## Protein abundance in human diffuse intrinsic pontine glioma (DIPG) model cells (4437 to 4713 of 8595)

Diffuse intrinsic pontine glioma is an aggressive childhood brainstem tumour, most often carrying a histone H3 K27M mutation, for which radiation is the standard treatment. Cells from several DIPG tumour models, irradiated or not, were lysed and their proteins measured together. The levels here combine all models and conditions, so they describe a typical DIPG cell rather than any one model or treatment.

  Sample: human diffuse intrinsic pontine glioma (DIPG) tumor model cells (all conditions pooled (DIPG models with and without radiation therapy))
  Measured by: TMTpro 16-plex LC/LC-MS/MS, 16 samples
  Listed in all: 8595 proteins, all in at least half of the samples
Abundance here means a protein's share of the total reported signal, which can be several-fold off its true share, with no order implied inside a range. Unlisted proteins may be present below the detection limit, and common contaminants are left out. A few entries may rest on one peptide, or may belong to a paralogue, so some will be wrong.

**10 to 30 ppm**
  A0A087WT57, Uncharacterized protein
  ABHD17B, Alpha/beta hydrolase domain-containing protein 17B [Q5VST6]
  ACSF3, Malonate--CoA ligase ACSF3, mitochondrial [Q4G176]
  ADGRG1, Adhesion G-protein coupled receptor G1 [Q9Y653]
  AEBP1, Adipocyte enhancer-binding protein 1 [Q8IUX7]
  AFF4, AF4/FMR2 family member 4 [Q9UHB7]
  AGO1, Protein argonaute-1 [Q9UL18]
  AGPAT3, 1-acyl-sn-glycerol-3-phosphate acyltransferase gamma [Q9NRZ7]
  ALG9, Alpha-1,2-mannosyltransferase ALG9 [Q9H6U8]
  ANKRD28, Serine/threonine-protein phosphatase 6 regulatory ankyrin repeat subunit A [O15084]
  ANKRD44, Serine/threonine-protein phosphatase 6 regulatory ankyrin repeat subunit B [Q8N8A2]
  ARID4A, AT-rich interactive domain-containing protein 4A [P29374]
  ARIH1, E3 ubiquitin-protein ligase ARIH1 [Q9Y4X5]
  ARMC8, Armadillo repeat-containing protein 8 [Q8IUR7]
  ARRB1, Beta-arrestin-1 [P49407]
  ASF1A, Histone chaperone ASF1A [Q9Y294]
  ATF2, Cyclic AMP-dependent transcription factor ATF-2 [P15336]
  ATG16L1, Autophagy-related protein 16-1 [Q676U5]
  B4DFD9, cDNA FLJ55746, moderately similar to Sal-like protein 2
  B4E071, cDNA FLJ54215
  BANP, Protein BANP [Q8N9N5]
  BCL7C, B-cell CLL/lymphoma 7 protein family member C [Q8WUZ0]
  BECN1, Beclin-1 [Q14457]
  BET1L, BET1-like protein [Q9NYM9]
  BNIP1, Vesicle transport protein SEC20 [Q12981]
  BOLA1, BolA-like protein 1 [Q9Y3E2]
  C1orf226, Uncharacterized protein C1orf226 [A1L170]
  C4orf36, Uncharacterized protein C4orf36 [Q96KX1]
  CALCOCO2, Calcium-binding and coiled-coil domain-containing protein 2 [Q13137]
  CAMLG, Guided entry of tail-anchored proteins factor CAMLG [P49069]
  CCDC137, Coiled-coil domain-containing protein 137 [Q6PK04]
  CCNB2, G2/mitotic-specific cyclin-B2 [O95067]
  CCNT1, Cyclin-T1 [O60563]
  CD163, Scavenger receptor cysteine-rich type 1 protein M130 [Q86VB7]
  CD99_2559362_197aa
  CDC16, Cell division cycle protein 16 homolog [Q13042]
  CDCA7L, Cell division cycle-associated 7-like protein [Q96GN5]
  CDK5RAP2, CDK5 regulatory subunit-associated protein 2 [Q96SN8]
  CDK7, Cyclin-dependent kinase 7 [P50613]
  CDKN2AIPNL, CDKN2AIP N-terminal-like protein [Q96HQ2]
  CDYL, Chromodomain Y-like protein [Q9Y232]
  CEP131, Centrosomal protein of 131 kDa [Q9UPN4]
  CHMP4A, Charged multivesicular body protein 4a [Q9BY43]
  CLPTM1, Putative lipid scramblase CLPTM1 [O96005]
  CNOT10, CCR4-NOT transcription complex subunit 10 [Q9H9A5]
  CNTFR, Ciliary neurotrophic factor receptor subunit alpha [P26992]
  COIL, Coilin [P38432]
  COL5A1, Collagen alpha-1(V) chain [P20908]
  COMMD4, COMM domain-containing protein 4 [Q9H0A8]
  CREB5, Cyclic AMP-responsive element-binding protein 5 [Q02930]
  CRYL1, Lambda-crystallin homolog [Q9Y2S2]
  CTNNAL1, Alpha-catulin [Q9UBT7]
  CWC22, Pre-mRNA-splicing factor CWC22 homolog [Q9HCG8]
  CYSTM1, Cysteine-rich and transmembrane domain-containing protein 1 [Q9H1C7]
  CYTH3, Cytohesin-3 [O43739]
  DECR2, Peroxisomal 2,4-dienoyl-CoA reductase [(3E)-enoyl-CoA-producing] [Q9NUI1]
  DHRS7B, Dehydrogenase/reductase SDR family member 7B [Q6IAN0]
  DHRSX, Polyprenol dehydrogenase [Q8N5I4]
  DHX32, Putative pre-mRNA-splicing factor ATP-dependent RNA helicase DHX32 [Q7L7V1]
  DHX40, Probable ATP-dependent RNA helicase DHX40 [Q8IX18]
  DLG5, Disks large homolog 5 [Q8TDM6]
  DNAH7, Dynein axonemal heavy chain 7 [Q8WXX0]
  DNHD1, Dynein heavy chain domain-containing protein 1 [Q96M86]
  DNMBP, Dynamin-binding protein [Q6XZF7]
  E9PSI1, Transmembrane 9 superfamily member
  EED, Polycomb protein EED [O75530]
  EIF4EBP1, Eukaryotic translation initiation factor 4E-binding protein 1 [Q13541]
  ELL, RNA polymerase II elongation factor ELL [P55199]
  EML3, Echinoderm microtubule-associated protein-like 3 [Q32P44]
  ETNK1, Ethanolamine kinase 1 [Q9HBU6]
  EXOC6, Exocyst complex component 6 [Q8TAG9]
  FADS1, Acyl-CoA (8-3)-desaturase [O60427]
  FAM162A, Protein FAM162A [Q96A26]
  FAM174A, Membrane protein FAM174A [Q8TBP5]
  FARS2, Phenylalanine--tRNA ligase, mitochondrial [O95363]
  FBN2, Fibrillin-2 [P35556]
  FER, Tyrosine-protein kinase Fer [P16591]
  FKBP7, Peptidyl-prolyl cis-trans isomerase FKBP7 [Q9Y680]
  FRMPD1, FERM and PDZ domain-containing protein 1 [Q5SYB0]
  FXN, Frataxin, mitochondrial [Q16595]
  GAS7, Growth arrest-specific protein 7 [O60861]
  GATD1, Glutamine amidotransferase-like class 1 domain-containing protein 1 [Q8NB37]
  GCLM, Glutamate--cysteine ligase regulatory subunit [P48507]
  GLTP, Glycolipid transfer protein [Q9NZD2]
  GNB5, Guanine nucleotide-binding protein subunit beta-5 [O14775]
  GOLGA1, Golgin subfamily A member 1 [Q92805]
  GOLGA7, Golgin subfamily A member 7 [Q7Z5G4]
  GPATCH11, G patch domain-containing protein 11 [Q8N954]
  GPM6B, Neuronal membrane glycoprotein M6-b [Q13491]
  GPN1, GPN-loop GTPase 1 [Q9HCN4]
  GTF2E2, Transcription initiation factor IIE subunit beta [P29084]
  GTPBP10, GTP-binding protein 10 [A4D1E9]
  GUSB, Beta-glucuronidase [P08236]
  H7C0S8, RPOL4c domain-containing protein
  HABP4, Intracellular hyaluronan-binding protein 4 [Q5JVS0]
  HACL1, 2-hydroxyacyl-CoA lyase 1 [Q9UJ83]
  HAUS3, HAUS augmin-like complex subunit 3 [Q68CZ6]
  HCCS, Holocytochrome c-type synthase [P53701]
  HDAC3, Histone deacetylase 3 [O15379]
  HDAC4, Histone deacetylase 4 [P56524]
  HDAC5, Histone deacetylase 5 [Q9UQL6]
  HERC4, Probable E3 ubiquitin-protein ligase HERC4 [Q5GLZ8]
  HMGN3, High mobility group nucleosome-binding domain-containing protein 3 [A0A087WZE9]
  HMOX1, Heme oxygenase 1 [P09601]
  IDUA, Alpha-L-iduronidase [P35475]
  IFT81, Intraflagellar transport protein 81 homolog [Q8WYA0]
  IGBP1, Immunoglobulin-binding protein 1 [P78318]
  IGF1R, Insulin-like growth factor 1 receptor [P08069]
  INTS2, Integrator complex subunit 2 [Q9H0H0]
  INTS9, Integrator complex subunit 9 [Q9NV88]
  IPO11, Importin-11 [Q9UI26]
  IPO13, Importin-13 [O94829]
  IQGAP3, Ras GTPase-activating-like protein IQGAP3 [Q86VI3]
  IRAK4, Interleukin-1 receptor-associated kinase 4 [Q9NWZ3]
  ITCH, E3 ubiquitin-protein ligase Itchy homolog [Q96J02]
  ITSN2, Intersectin-2 [Q9NZM3]
  JMJD6, Bifunctional arginine demethylase and lysyl-hydroxylase JMJD6 [Q6NYC1]
  KDM5D, Lysine-specific demethylase 5D [Q9BY66]
  KIDINS220, Kinase D-interacting substrate of 220 kDa [Q9ULH0]
  KIF1C, Kinesin-like protein KIF1C [O43896]
  L2HGDH, L-2-hydroxyglutarate dehydrogenase, mitochondrial [Q9H9P8]
  LDB1, LIM domain-binding protein 1 [Q86U70]
  LIMD2, LIM domain-containing protein 2 [Q9BT23]
  LRIF1, Ligand-dependent nuclear receptor-interacting factor 1 [Q5T3J3]
  LRRC4B, Leucine-rich repeat-containing protein 4B [Q9NT99]
  LRRC8A, Volume-regulated anion channel subunit LRRC8A [Q8IWT6]
  LZTFL1, Leucine zipper transcription factor-like protein 1 [Q9NQ48]
  MAB21L2, Protein mab-21-like 2 [Q9Y586]
  MAN1A2, Mannosyl-oligosaccharide 1,2-alpha-mannosidase IB [O60476]
  MAN2A1, Alpha-mannosidase 2 [Q16706]
  MAOB, Amine oxidase [flavin-containing] B [P27338]
  MAX, Protein max [P61244]
  MBOAT2, Membrane-bound glycerophospholipid O-acyltransferase 2 [Q6ZWT7]
  MCCC1, Methylcrotonoyl-CoA carboxylase subunit alpha, mitochondrial [Q96RQ3]
  MED12, Mediator of RNA polymerase II transcription subunit 12 [Q93074]
  MED20, Mediator of RNA polymerase II transcription subunit 20 [Q9H944]
  MEIS1, Homeobox protein Meis1 [O00470]
  MELK, Maternal embryonic leucine zipper kinase [Q14680]
  METTL1, tRNA (guanine-N(7)-)-methyltransferase [Q9UBP6]
  MIER1, Mesoderm induction early response protein 1 [Q8N108]
  MLYCD, Malonyl-CoA decarboxylase, mitochondrial [O95822]
  MMP16, Matrix metalloproteinase-16 [P51512]
  MMTAG2, Multiple myeloma tumor-associated protein 2 [Q9BU76]
  MORC3, MORC family CW-type zinc finger protein 3 [Q14149]
  MPP2, MAGUK p55 subfamily member 2 [Q14168]
  MPZL1, Myelin protein zero-like protein 1 [O95297]
  MRPL16, Large ribosomal subunit protein uL16m [Q9NX20]
  MRPL20, Large ribosomal subunit protein bL20m [Q9BYC9]
  MRPL47, Large ribosomal subunit protein uL29m [Q9HD33]
  MRPL50, Large ribosomal subunit protein mL50 [Q8N5N7]
  MTMR2, Phosphatidylinositol-3,5-bisphosphate 3-phosphatase MTMR2 [Q13614]
  NCBP3, Nuclear cap-binding protein subunit 3 [Q53F19]
  NCK1, SH2/SH3 adapter protein NCK1 [P16333]
  NDC1, Nucleoporin NDC1 [Q9BTX1]
  NDRG4, Protein NDRG4 [Q9ULP0]
  NEDD4, E3 ubiquitin-protein ligase NEDD4 [P46934]
  NFKB1, Nuclear factor NF-kappa-B p105 subunit [P19838]
  NFYB, Nuclear transcription factor Y subunit beta [P25208]
  NFYC, Nuclear transcription factor Y subunit gamma [Q13952]
  NOTCH1, Neurogenic locus notch homolog protein 1 [P46531]
  NR2C2AP, Nuclear receptor 2C2-associated protein [Q86WQ0]
  NR2F6, Nuclear receptor subfamily 2 group F member 6 [P10588]
  NSMCE3, Non-structural maintenance of chromosomes element 3 homolog [Q96MG7]
  NT5C3A, Cytosolic 5'-nucleotidase 3A [Q9H0P0]
  NT5DC1, 5'-nucleotidase domain-containing protein 1 [Q5TFE4]
  NUMB, Protein numb homolog [P49757]
  NUP37, Nucleoporin Nup37 [Q8NFH4]
  OBSL1, Obscurin-like protein 1 [O75147]
  OCRL, Inositol polyphosphate 5-phosphatase OCRL [Q01968]
  ORC6, Origin recognition complex subunit 6 [Q9Y5N6]
  PAK1IP1, p21-activated protein kinase-interacting protein 1 [Q9NWT1]
  PALS1, Protein PALS1 [Q8N3R9]
  PAN2, PAN2-PAN3 deadenylation complex catalytic subunit PAN2 [Q504Q3]
  PDE4DIP, Myomegalin [Q5VU43]
  PDK3, [Pyruvate dehydrogenase (acetyl-transferring)] kinase isozyme 3, mitochondrial [Q15120]
  PEX11B, Peroxisomal membrane protein 11B [O96011]
  PHC3, Polyhomeotic-like protein 3 [Q8NDX5]
  PIK3C2A, Phosphatidylinositol 4-phosphate 3-kinase C2 domain-containing subunit alpha [O00443]
  PLCB1, 1-phosphatidylinositol 4,5-bisphosphate phosphodiesterase beta-1 [Q9NQ66]
  PNISR, Arginine/serine-rich protein PNISR [Q8TF01]
  POLE, DNA polymerase epsilon catalytic subunit A [Q07864]
  POLR1G, DNA-directed RNA polymerase I subunit RPA34 [O15446]
  POLR3F, DNA-directed RNA polymerase III subunit RPC6 [Q9H1D9]
  PPFIA2, Liprin-alpha-2 [O75334]
  PPFIBP2, Liprin-beta-2 [Q8ND30]
  PPM1E, Protein phosphatase 1E [Q8WY54]
  PPP1R21, Protein phosphatase 1 regulatory subunit 21 [Q6ZMI0]
  PSMF1, Proteasome inhibitor PI31 subunit [Q92530]
  PTCD2, Pentatricopeptide repeat-containing protein 2, mitochondrial [Q8WV60]
  PTK2B, Protein-tyrosine kinase 2-beta [Q14289]
  PTPRA, Receptor-type tyrosine-protein phosphatase alpha [P18433]
  PTPRJ, Receptor-type tyrosine-protein phosphatase eta [Q12913]
  PTTG1, Securin [O95997]
  Q2VIL8, RcCTAGE5
  Q6WG76, Antigen MLAA-20
  Q8NI11, CDK6/MLL fusion protein
  RAB11FIP5, Rab11 family-interacting protein 5 [Q9BXF6]
  RAB3A, Ras-related protein Rab-3A [P20336]
  RABGAP1L, Rab GTPase-activating protein 1-like, isoform 10 [B7ZAP0]
  RAI1, Retinoic acid-induced protein 1 [Q7Z5J4]
  RERE, Arginine-glutamic acid dipeptide repeats protein [Q9P2R6]
  RINT1, RAD50-interacting protein 1 [Q6NUQ1]
  RIOK3, Serine/threonine-protein kinase RIO3 [O14730]
  RIOX2, Ribosomal oxygenase 2 [Q8IUF8]
  RNF169, E3 ubiquitin-protein ligase RNF169 [Q8NCN4]
  RSBN1L, Lysine-specific demethylase RSBN1L [Q6PCB5]
  RTF2, Replication termination factor 2 [Q9BY42]
  RXRB, Retinoic acid receptor RXR-beta [P28702]
  SBF2, Myotubularin-related protein 13 [Q86WG5]
  SEC11C, Signal peptidase complex catalytic subunit SEC11C [Q9BY50]
  SELENON, Selenoprotein N [Q9NZV5]
  SERPINI1, Neuroserpin [Q99574]
  SETDB1, Histone-lysine N-methyltransferase SETDB1 [Q15047]
  SIPA1L2, Signal-induced proliferation-associated 1-like protein 2 [Q9P2F8]
  SIR2, Silent information regulator 2 [A7VJH3]
  SIRT2, NAD-dependent protein deacetylase sirtuin-2 [Q8IXJ6]
  SLBP, Histone RNA hairpin-binding protein [Q14493]
  SLC12A2, Solute carrier family 12 member 2 [P55011]
  SLC25A36, Solute carrier family 25 member 36 [Q96CQ1]
  SLC27A4, Long-chain fatty acid transport protein 4 [Q6P1M0]
  SLC39A11, Zinc transporter ZIP11 [Q8N1S5]
  SLC4A7, Sodium bicarbonate cotransporter 3 [Q9Y6M7]
  SLIT1, Slit homolog 1 protein [O75093]
  SMAD2, Mothers against decapentaplegic homolog 2 [Q15796]
  SMAD3, Mothers against decapentaplegic homolog 3 [P84022]
  SMAD9, Mothers against decapentaplegic homolog 9 [O15198]
  SMARCD2, SWI/SNF-related matrix-associated actin-dependent regulator of chromatin subfamily D member 2 [Q92925]
  SNAP91, Clathrin coat assembly protein AP180 [O60641]
  SPATS2, Spermatogenesis-associated serine-rich protein 2 [Q86XZ4]
  SPCS1_52740262_74aa_0
  STARD7, StAR-related lipid transfer protein 7, mitochondrial [Q9NQZ5]
  SUGP1, SURP and G-patch domain-containing protein 1 [Q8IWZ8]
  SUOX, Sulfite oxidase, mitochondrial [P51687]
  SUZ12, Polycomb protein SUZ12 [Q15022]
  SYNJ2, Synaptojanin-2 [O15056]
  TAF4, Transcription initiation factor TFIID subunit 4 [O00268]
  TCEA2, Transcription elongation factor A protein 2 [Q15560]
  TCEAL6, Transcription elongation factor A protein-like 6 [Q6IPX3]
  TCF3, Transcription factor E2-alpha [P15923]
  TECPR1, Tectonin beta-propeller repeat-containing protein 1 [Q7Z6L1]
  TFB2M, Dimethyladenosine transferase 2, mitochondrial [Q9H5Q4]
  THADA, tRNA (32-2'-O)-methyltransferase regulator THADA [Q6YHU6]
  TIMM10, Mitochondrial import inner membrane translocase subunit Tim10 [P62072]
  TIMM23, Mitochondrial import inner membrane translocase subunit Tim23 [O14925]
  TIMM8B, Mitochondrial import inner membrane translocase subunit Tim8 B [Q9Y5J9]
  TMED8, Protein TMED8 [Q6PL24]
  TMEM181, Transmembrane protein 181 [Q9P2C4]
  TMEM209, Transmembrane protein 209 [Q96SK2]
  TMEM30A, Cell cycle control protein 50A [Q9NV96]
  TMEM97, Sigma intracellular receptor 2 [Q5BJF2]
  TP53I11, Tumor protein p53-inducible protein 11 [O14683]
  TRIM27, Zinc finger protein RFP [P14373]
  TTC4, Tetratricopeptide repeat protein 4 [O95801]
  UBAC1, Ubiquitin-associated domain-containing protein 1 [Q9BSL1]
  UCKL1, Uridine-cytidine kinase-like 1 [Q9NWZ5]
  URB1, Nucleolar pre-ribosomal-associated protein 1 [O60287]
  UTP11, Probable U3 small nucleolar RNA-associated protein 11 [Q9Y3A2]
  VANGL2, Vang-like protein 2 [Q9ULK5]
  VPS13A, Intermembrane lipid transfer protein VPS13A [Q96RL7]
  VPS28, Vacuolar protein sorting-associated protein 28 homolog [Q9UK41]
  VTI1B, Vesicle transport through interaction with t-SNAREs homolog 1B [Q9UEU0]
  WDR46, WD repeat-containing protein 46 [O15213]
  WDR48, WD repeat-containing protein 48 [Q8TAF3]
  WDR76, WD repeat-containing protein 76 [Q9H967]
  WDR81, WD repeat-containing protein 81 [Q562E7]
  WLS, Protein wntless homolog [Q5T9L3]
  WNK3, Serine/threonine-protein kinase WNK3 [Q9BYP7]
  XPO6, Exportin-6 [Q96QU8]
  YIPF5, Protein YIPF5 [Q969M3]
  ZCCHC24, Zinc finger CCHC domain-containing protein 24 [Q8N2G6]
  ZGPAT, Zinc finger CCCH-type with G patch domain-containing protein [Q8N5A5]
  ZHX3, Zinc fingers and homeoboxes protein 3 [Q9H4I2]
  ZNF281, Zinc finger protein 281 [Q9Y2X9]
  ZNF462, Zinc finger protein 462 [Q96JM2]
  ZNF532, Zinc finger protein 532 [Q9HCE3]
  ZNF629, Zinc finger protein 629 [Q9UEG4]
  ZNF787, Zinc finger protein 787 [Q6DD87]